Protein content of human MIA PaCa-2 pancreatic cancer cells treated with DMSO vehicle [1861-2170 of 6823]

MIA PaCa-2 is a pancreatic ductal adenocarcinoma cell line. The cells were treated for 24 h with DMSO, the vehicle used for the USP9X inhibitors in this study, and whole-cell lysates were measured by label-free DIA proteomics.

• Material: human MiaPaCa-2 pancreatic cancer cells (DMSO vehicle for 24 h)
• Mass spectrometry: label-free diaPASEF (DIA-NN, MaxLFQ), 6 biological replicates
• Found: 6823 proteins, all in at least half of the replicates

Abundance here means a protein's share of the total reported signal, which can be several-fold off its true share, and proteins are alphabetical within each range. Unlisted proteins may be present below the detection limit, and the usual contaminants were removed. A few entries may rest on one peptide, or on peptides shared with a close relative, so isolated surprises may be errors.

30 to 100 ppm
• ABHD11
• ABI1/ABI2
• ACACA
• ACAD11
• ACOX1
• ACSL1
• AGFG1
• AGPAT5
• AKR1B1
• AKR1C1
• ALDH1L2
• ANKFY1
• ANKRD50
• ANTXR2
• AP1S1
• AP3M1
• APEH
• APLP2
• ARF5
• ARFGAP2
• ARFIP1
• ARGLU1
• ARMC1
• ARMC10
• ARMC6
• ASL
• ATG3
• ATL2
• ATP13A1
• ATP1B1
• ATP2B4
• C4A/C4B
• CALB2
• CALD1
• CCDC86
• CD276
• CD2AP
• CD47
• CDK5RAP3
• CEBPB
• CEP170
• CERS2
• CHD3/CHD4/CHD5
• CHD4
• CHTOP
• CIMIP1
• CISD2
• CIT
• CLNS1A
• CLPX
• CMSS1
• CNN2
• COPZ1
• CPOX
• CPSF2
• CPT1A
• CRTAP
• CSK
• CSNK1A1
• CTR9
• CUL4A/CUL4B
• CWC15
• CYFIP1
• DBNL
• DCTN1
• DCUN1D1
• DCUN1D4/DCUN1D5
• DDRGK1
• DDX24
• DDX52
• DDX56
• DHODH
• DHRS4
• DHRS7
• DIMT1
• DIS3
• DNAJC11
• DNTTIP2
• DR1
• DRG1
• EEF1AKMT2
• EIF1
• EIF2A
• EIF2B4
• EIF2D
• EMC7
• ERGIC1
• ERH
• ETHE1
• EXOC7
• EXOSC8
• FAM98B
• FCF1
• FIP1L1
• FLOT1
• FLOT2
• GABARAP/GABARAPL2
• GABARAPL2
• GABPA
• GADD45GIP1
• GALNT2
• GBF1
• GIPC1
• GOLIM4
• GORASP2
• GPD2
• GRAMD1C
• GRB2
• GSK3A
• GTPBP10
• GTPBP2
• GTPBP6
• HEATR3
• HIBCH
• HIGD1A
• HK2
• HMOX2
• HSDL1
• HSPA13
• HSPBP1
• HTATSF1
• HTRA2
• IDI1
• IFITM3/IFITM2
• IK
• IMPA1
• INPPL1
• IPO9
• IST1
• ITPR3
• IWS1
• KANK4
• KDSR
• KRTCAP2
• LAMTOR4
• LARP4B
• LIG3
• LRRC40
• LSG1
• LSM12
• LSM7
• LUC7L2
• LUC7L3
• MAD2L1
• MAGT1
• MAVS
• ME1
• MESD
• METAP2
• MLF2
• MMS19
• MOB4
• MOSPD2
• MPZL1
• MRE11
• MRPL10
• MRPL13
• MRPL18
• MRPL23
• MRPL28
• MRPL47
• MRPL58
• MRPS16
• MRPS18A
• MRPS2
• MRPS26
• MRPS27
• MRPS34
• MRRF
• MT-CYB
• MT-ND1
• MTCH1
• MTX2
• NAE1
• NARS2
• NDUFA11
• NDUFA6
• NDUFA8
• NDUFB11
• NDUFS5
• NDUFV1
• NEMF
• NGDN
• NKRF
• NMD3
• NOC4L
• NPC1
• NRBP1
• NSA2
• NUDCD1
• NUP160
• NUP50
• NUP62
• NUP85
• NXF1
• OCRL
• ORC5
• OSBP
• P3H1
• P4HA1
• PAK4
• PDCD5
• PDE12
• PDF
• PGM1
• PIK3C3
• PLAA
• PLRG1
• POGZ
• POLR1D
• POLR1E
• POLR1G
• PPAN
• PPP4R1
• PPT1
• PRAF2
• PREB
• PRKAA1
• PRNP
• PRPF3
• PRPF38A
• PRRC2C
• PRXL2A
• PSMD9
• PTGES2
• PTGR1
• PTPN11
• PTPRF
• PURA
• PURB
• PUS1
• RAB29/RAB38/RAB32
• RAB3GAP2
• RAB8A/RAB8B
• RANBP3
• RAVER1
• RBM27
• RBX1
• RCL1
• RCN2
• RFT1
• RPA3
• RPE
• RPGR
• RPP30
• RRAGA
• RRAS2
• RTCA
• RUFY1
• RUFY2/RUFY1
• SDAD1
• SDF2L1
• SDSL
• SEH1L
• SEPHS1
• SEPTIN10
• SEPTIN11
• SKP1
• SLC12A4
• SLC17A5
• SLC25A22
• SLC30A7
• SMC3
• SMCHD1
• SMNDC1
• SNTB2
• SNX6
• SOAT1
• SPNS1
• SQOR
• SRRM1
• STAT3
• STEAP3
• SURF6
• SYMPK
• TACO1
• TARS2
• TAX1BP3
• TEX10
• TFB2M
• TOMM34
• TOP2B
• TPP2
• TRMT61A
• TSR1
• TUBG1
• UBE2Z
• UBE3C
• UBL5
• UBTF
• UBXN1
• UGDH
• USP39
• USP9X
• USP9Y/USP9X
• UTP25
• UTP4
• VTA1
• WDR26
• WDR46
• WDR70
• WDR75
• XPNPEP3
• YES1
• YTHDC1
• YTHDC2
• YTHDF3/YTHDF2
• ZC3H11A
• ZC3HAV1
• ZNF326